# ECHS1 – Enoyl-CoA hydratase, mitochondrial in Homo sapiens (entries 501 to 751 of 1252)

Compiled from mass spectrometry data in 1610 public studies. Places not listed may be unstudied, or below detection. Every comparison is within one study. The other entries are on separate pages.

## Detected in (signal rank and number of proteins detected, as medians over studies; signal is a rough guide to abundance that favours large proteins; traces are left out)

  colon cancer cells | #770 of 6100 (1 study)
  endometrium | #620 of 4000 (1 study)
  MDA-MB-231-LM2 cells | #740 of 5600 (1 study)
  OCI cells | #530 of 2900 (1 study)
  HFFF2 cells | #810 of 6700 (1 study)
  liver sinusoidal endothelial cells | #820 of 6800 (1 study)
  HK-2 cells (Homo sapiens with Severe acute respiratory syndrome coronavirus 2) | #650 of 4300 (1 study)
  BT-474 cells | #760 of 5800 (4 studies, 600 to 820)
  intermediate monocytes | #640 of 4100 (1 study)
  endothelial cells | #650 of 4300 (1 study)
  monocytes (Homo sapiens with Zika virus) | #530 of 2800 (1 study)
  HEK293T cells (Homo sapiens with Human immunodeficiency virus 1) | #300 of 890 (1 study)
  U-87 MG cells | #720 of 5200 (4 studies, 490 to 1100)
  CaOV3 cells | #710 of 5000 (1 study)
  bronchoalveolar lavage fluid | #680 of 4600 (1 study)
  differentiated neurons | #570 of 3200 (1 study)
  OCI-AML2 cells | #730 of 5200 (2 studies, 590 to 870)
  SGBS preadipocytes | #510 of 2600 (1 study)
  placental villi | #570 of 3200 (1 study)
  SK-MEL-2 cells | #820 of 6600 (1 study)
  brain microvascular endothelial cells | #710 of 4900 (5 studies, 620 to 1100)
  glomeruli | #630 of 3800 (2 studies, 550 to 710)
  iPSC-derived cardiomyocyte differentiation culture | #670 of 4400 (1 study)
  skin mast cells | #550 of 2900 (1 study)
  HEL92.1.7 cells | #780 of 5800 (1 study)
  high-grade glioma | #610 of 3500 (2 studies, 140 to 1100)
  SUIT-2.028 cells | #430 of 1700 (1 study)
  placenta | #410 of 1600 (3 studies, 220 to 900)
  stem cell-derived cerebral organoids | #770 of 5600 (1 study)
  olfactory mucosa | #600 of 3300 (1 study)
  neural progenitor cells | #650 of 4000 (6 studies, 530 to 750)
  SQ20B cells | #590 of 3200 (1 study)
  HUVEC | #810 of 6000 (7 studies, 370 to 1100)
  tumor pericytes | #780 of 5600 (1 study)
  NLF cells | #620 of 3600 (1 study)
  DAOY cells | #800 of 5900 (2 studies, 340 to 1300)
  fibroblasts | #790 of 5700 (6 studies, 500 to 1400)
  THP-1 macrophages (Homo sapiens with Vaccinia virus) | #890 of 7200 (1 study)
  SU-DIPGXIII cells | #540 of 2600 (1 study)
  A549 cells (Homo sapiens with Severe acute respiratory syndrome coronavirus 2) | #670 of 4100 (4 studies, 320 to 1100)
  K562 cells | #810 of 5900 (24 studies, middle half 700 to 1100)
  Hs 578T cells | #790 of 5600 (2 studies, 780 to 810)
  mesenchymal stem cells | #730 of 4800 (4 studies, 340 to 1000)
  MDA-MB-231 cells | #680 of 4200 (39 studies, middle half 530 to 880)
  conventional CD4+ T cells | #580 of 3000 (1 study)
  RD cells (Homo sapiens with Enterovirus A71) | #540 of 2600 (1 study)
  cardiac endothelial cells | #980 of 8400 (1 study)
  tear fluid | #600 of 3100 (3 studies, 240 to 1500)
  JeKo-1 cells | #790 of 5500 (1 study)
  white matter | #540 of 2600 (5 studies, 260 to 900)
  CD3+ T cells | #600 of 3100 (1 study)
  RMG-1 cells | #540 of 2500 (1 study)
  mature monocyte-derived dendritic cells (Homo sapiens with human herpesvirus 1) | #660 of 3800 (1 study)
  head and neck squamous cell carcinoma tumor | #1000 of 9200 (1 study)
  cardiac fibroblasts | #610 of 3200 (2 studies, 560 to 660)
  H1792 cells | #580 of 2900 (1 study)
  KM12 cells | #800 of 5500 (2 studies, 160 to 1400)
  lung | #630 of 3400 (9 studies, middle half 500 to 740)
  breast cell lines | #530 of 2300 (1 study)
  seminal vesicle | #470 of 1800 (1 study)
  EBC-1 cells | #770 of 5000 (2 studies, 590 to 960)
  umbilical cord blood | #510 of 2200 (1 study)
  MM.1S cells | #820 of 5600 (8 studies, middle half 650 to 880)
  bone marrow mesenchymal stem cells | #690 of 4000 (3 studies, 300 to 800)
  LNCaP-abl cells | #480 of 1900 (1 study)
  A673 cells | #840 of 5900 (2 studies, 840 to 850)
  esophagus | #640 of 3400 (5 studies, 280 to 1400)
  iPSC-derived midbrain progenitor cells | #900 of 6700 (1 study)
  BEAS-2B cells | #550 of 2500 (3 studies, 310 to 620)
  umbilical vein endothelial cells | #710 of 4100 (6 studies, 490 to 1100)
  brainstem organoids | #610 of 3000 (1 study)
  MRC-5 cells (Homo sapiens with Simian adenovirus Y25 with Severe acute respiratory syndrome coronavirus 2) | #850 of 5900 (1 study)
  blood outgrowth endothelial cells | #1000 of 8300 (1 study)
  pluripotent stem cells | #830 of 5600 (1 study)
  1321N1 cells | #1200 of 11000 (1 study)
  BT-549 cells | #850 of 5900 (4 studies, 700 to 1100)
  HEL cells | #820 of 5500 (1 study)
  intrahepatic cholangiocarcinoma cell lines | #570 of 2700 (1 study)
  olfactory neuroepithelial cells | #600 of 2900 (1 study)
  EOL-1 cells | #860 of 5900 (1 study)
  trophectoderm-like cells | #1000 of 8600 (1 study)
  lung tumor | #770 of 4700 (5 studies, 540 to 1600)
  stem cell-derived islets | #770 of 4700 (1 study)
  CA1 region of hippocampus | #820 of 5300 (1 study)
  medulloblastoma tumor | #1000 of 8300 (1 study)
  Caki-2 cells | #510 of 2100 (2 studies, 370 to 660)
  keratinocytes | #720 of 4100 (6 studies, 450 to 1000)
  UT-7 cells | #860 of 5900 (1 study)
  terminal ileum | #440 of 1500 (1 study)
  aortic endothelial cells | #890 of 6100 (2 studies, 580 to 1200)
  iPSC-derived neural stem cells | #440 of 1500 (1 study)
  endometrial stromal cells | #410 of 1300 (1 study)
  brain organoids (Homo sapiens with Oropouche virus) | #820 of 5200 (1 study)
  LX-2 cells | #980 of 7300 (2 studies, 950 to 1000)
  ECRF24 cells | #660 of 3300 (1 study)
  BJ-5ta cells | #920 of 6400 (1 study)
  OSU-CLL cells | #330 of 840 (1 study)
  tonsil | #690 of 3600 (2 studies, 670 to 710)
  HFF cells infected with parasites (Toxoplasma gondii with Homo sapiens) | #730 of 4000 (1 study)
  iPSC-derived neural stem cells (Homo sapiens with Dengue virus) | #450 of 1500 (1 study)
  SK-N-BE(2) cells (Homo sapiens with Human alphaherpesvirus 3) | #860 of 5600 (1 study)
  dermal microvascular endothelial cells | #940 of 6700 (2 studies, 840 to 1000)
  endothelial colony forming cells | #1100 of 8300 (1 study)
  ABC-1 cells | #670 of 3300 (1 study)
  U937 cells | #850 of 5400 (6 studies, 730 to 1100)
  HFF-1 cells | #800 of 4700 (4 studies, 490 to 1700)
  H1975 cells | #640 of 3000 (1 study)
  KBM-7 cells | #1000 of 7500 (1 study)
  HFFF-TERT fibroblasts | #970 of 6900 (2 studies, 610 to 1300)
  lymphoblastoid cells | #700 of 3600 (2 studies, 560 to 840)
  H292 cells | #480 of 1700 (1 study)
  placenta barrier model | #980 of 7000 (1 study)
  WI-38 cells | #590 of 2500 (1 study)
  ascending colon | #560 of 2300 (1 study)
  H441 cells | #1000 of 7600 (3 studies, 170 to 1100)
  OCI-AML5 cells | #900 of 5900 (1 study)
  exocrine pancreas | #900 of 5800 (2 studies, 810 to 980)
  Jurkat cells | #890 of 5600 (19 studies, middle half 600 to 1200)
  adipose-derived stem cells | #660 of 3100 (1 study)
  HFFF-TERT fibroblasts (Homo sapiens with Vaccinia virus) | #1000 of 6900 (2 studies, 660 to 1300)
  LN-229 cells | #640 of 2900 (1 study)
  temporal cortex | #830 of 4800 (2 studies, 770 to 890)
  KG-1a cells | #930 of 6000 (1 study)
  143B cells | #810 of 4500 (1 study)
  iPSC-derived macrophages | #810 of 4500 (4 studies, 170 to 1100)
  OCI-Ly1 cells | #1100 of 7900 (1 study)
  colon submucosa/wall | #660 of 3000 (1 study)
  D283 Med cells | #1200 of 9600 (1 study)
  VM-Cub-1 cells | #590 of 2400 (1 study)
  Hep3B2.1-7 cells | #980 of 6600 (1 study)
  SW1990 cells | #1000 of 7000 (1 study)
  sonicate fluid | #640 of 2700 (1 study)
  entorhinal cortex | #840 of 4800 (1 study)
  skin | #540 of 2000 (13 studies, middle half 490 to 710)
  HPNE cells | #860 of 4900 (1 study)
  mitral valve | #660 of 3000 (1 study)
  HEK293T cells (Homo sapiens with Human immunodeficiency virus 2) | #350 of 810 (1 study)
  SKM-1 cells | #950 of 6000 (1 study)
  colorectal adenoma | #880 of 5200 (2 studies, 830 to 940)
  MKN45 cells | #610 of 2400 (1 study)
  iPS cells | #760 of 3800 (4 studies, 680 to 1400)
  epidermis | #590 of 2300 (3 studies, 480 to 1100)
  bone marrow stromal stem cells | #750 of 3700 (1 study)
  small airway | #630 of 2600 (1 study)
  UM-UC-3 cells | #800 of 4100 (2 studies, 520 to 1100)
  frontal lobe | #670 of 3000 (1 study)
  OECM-1 cells | #1000 of 6700 (1 study)
  nasal mucosa | #610 of 2400 (2 studies, 300 to 920)
  MNT-1 cells | #940 of 5800 (2 studies, 790 to 1100)
  synovial fibroblasts | #790 of 4100 (2 studies, 320 to 1300)
  SK-N-BE(2) cells | #1000 of 6600 (2 studies, 800 to 1200)
  epithelium overlying fibroblastic foci | #630 of 2500 (1 study)
  RT-112 cells | #630 of 2600 (2 studies, 430 to 840)
  esophageal epithelium | #630 of 2500 (1 study)
  amnion | #580 of 2100 (1 study)
  HFFF2 cells (Homo sapiens with Human betaherpesvirus 5) | #1000 of 6800 (1 study)
  dermal fibroblasts | #920 of 5300 (10 studies, middle half 660 to 1100)
  OPM-2 cells | #1100 of 8100 (1 study)
  LPS141 cells | #1000 of 6600 (1 study)
  mammary gland | #390 of 950 (1 study)
  femoral artery | #770 of 3600 (1 study)
  N/TERT keratinocytes | #870 of 4700 (1 study)
  H1944 cells | #660 of 2700 (1 study)
  JJN-3 cells | #1200 of 8400 (1 study)
  naive pluripotent stem cells | #840 of 4300 (1 study)
  glioblastoma | #750 of 3400 (8 studies, middle half 460 to 880)
  H1299 cells | #1100 of 7300 (3 studies, 880 to 1800)
  regulatory T cells | #720 of 3100 (1 study)
  SK-N-BE(2)-C cells | #890 of 4700 (1 study)
  lung endothelial cells | #1200 of 8500 (1 study)
  brain endothelial cells | #1200 of 8500 (1 study)
  SK-HEP-1 cells | #780 of 3600 (1 study)
  kidney endothelial cells | #1200 of 8500 (1 study)
  liver endothelial cells | #1200 of 8400 (1 study)
  skin fibroblasts | #830 of 4100 (9 studies, middle half 680 to 1000)
  AMO-1 cells | #820 of 3900 (2 studies, 730 to 910)
  decidua | #570 of 1900 (1 study)
  cartilage chondrocytes | #730 of 3100 (1 study)
  trophoblast stem cells | #940 of 5200 (2 studies, 800 to 1100)
  NCI-H1650 cells | #760 of 3300 (1 study)
  ventricular zone | #670 of 2600 (1 study)
  trigeminal ganglion | #630 of 2300 (1 study)
  MUTZ-3 cells | #850 of 4200 (1 study)
  HBEC3-KT cells | #900 of 4600 (1 study)
  gingival fibroblasts (Homo sapiens with Human alphaherpesvirus 1) | #950 of 5200 (1 study)
  OV231 cells | #1100 of 7200 (1 study)
  3D intestinal model | #440 of 1100 (1 study)
  MEL202 R625G-DEG cells | #1200 of 7900 (1 study)
  cortical neurons | #620 of 2200 (1 study)
  monocytes | #720 of 2900 (4 studies, 460 to 820)
  trophectoderm stem cells | #730 of 3000 (1 study)
  pluripotent stem cell-derived neurons | #850 of 4100 (1 study)
  PEO1 cells | #1100 of 6300 (1 study)
  pelvis | #990 of 5400 (1 study)
  intracellular in epithelial cells (Pseudomonas aeruginosa with Homo sapiens) | #870 of 4200 (1 study)
  BT40 cells | #920 of 4600 (1 study)
  BE(2)-C cells | #1000 of 5400 (2 studies, 950 to 1000)
  hTERT-BJ-5ta fibroblasts | #650 of 2300 (1 study)
  HPDE cells | #680 of 2500 (1 study)
  infrarenal aorta | #660 of 2300 (1 study)
  MOLT-4 cells | #1000 of 5600 (2 studies, 800 to 1200)
  gastric tumor tissue immune cells | #550 of 1600 (1 study)
  dental pulp | #400 of 870 (1 study)
  pancreatic ductal adenocarcinoma cells | #520 of 1400 (1 study)
  HCC827 cells | #920 of 4500 (2 studies, 600 to 1200)
  RPMI-8226 cells | #1100 of 6200 (2 studies, 980 to 1200)
  aortic valve | #850 of 3800 (1 study)
  PL-21 cells | #1000 of 5700 (1 study)
  LP-1 cells | #1200 of 8100 (1 study)
  bone marrow mesenchymal progenitor cells | #810 of 3500 (1 study)
  exocrine pancreas parenchyma | #690 of 2500 (1 study)
  MOLM-13 cells | #970 of 4800 (4 studies, 330 to 1500)
  CD4+ CAR-T cells | #1000 of 5100 (1 study)
  pancreatic stellate cells | #720 of 2600 (2 studies, 540 to 900)
  pelvis bone marrow | #1000 of 5500 (1 study)
  dermis | #590 of 1800 (2 studies, 490 to 700)
  CD8+ T cell clones | #760 of 2800 (1 study)
  coronary artery smooth muscle cells | #850 of 3600 (2 studies, 660 to 1000)
  glomerulus | #610 of 1800 (5 studies, 130 to 870)
  SK-MEL-239 cells | #980 of 4700 (1 study)
  2102Ep cells | #810 of 3200 (1 study)
  WM239A cells | #1200 of 7200 (1 study)
  semen | #600 of 1800 (1 study)
  MO3.13 cells | #620 of 1800 (4 studies, 500 to 700)
  KARPAS-45 cells | #840 of 3400 (1 study)
  CD8+ T cells | #740 of 2600 (3 studies, 570 to 750)
  skull bone marrow | #950 of 4300 (1 study)
  EGI-1 cells | #1100 of 5800 (1 study)
  1BR3-hTERT cells | #1300 of 7400 (1 study)
  RPTEC/TERT1 cells | #840 of 3300 (2 studies, 800 to 880)
  3D intestinal model (Homo sapiens with Entamoeba histolytica) | #510 of 1200 (1 study)
  PNT1A cells | #1100 of 5300 (1 study)
  HT-1080 cells | #1000 of 5000 (5 studies, 470 to 1500)
  PC-3 and PC-3M cells | #750 of 2600 (1 study)
  SW480 cells | #1200 of 6500 (9 studies, middle half 1100 to 1400)
  meibomian gland carcinoma cells | #900 of 3800 (1 study)
  MRC-5 cells | #1000 of 4700 (2 studies, 810 to 1200)
  MFM223 and MDA-MB-231 cells | #1200 of 6900 (1 study)
  myoblasts | #770 of 2700 (2 studies, 500 to 1000)
  H1688 cells | #690 of 2200 (1 study)
  platelets | #850 of 3300 (6 studies, 670 to 1700)
  JHOC-5 cells | #1200 of 6900 (2 studies, 630 to 1800)
  gingiva | #560 of 1400 (1 study)
  perirhinal cortex | #1000 of 4900 (1 study)
  chorionic villi | #500 of 1100 (2 studies, 410 to 600)
  BeWo b30 cells | #950 of 4000 (1 study)
  proximal colon | #590 of 1600 (1 study)
  A549 cells (Homo sapiens with Simian adenovirus Y25 with Severe acute respiratory syndrome coronavirus 2) | #1200 of 6400 (1 study)
  appendix | #680 of 2000 (1 study)
  Ramos cells | #1000 of 4500 (5 studies, 580 to 1500)
  cholangiocytes | #1300 of 7500 (1 study)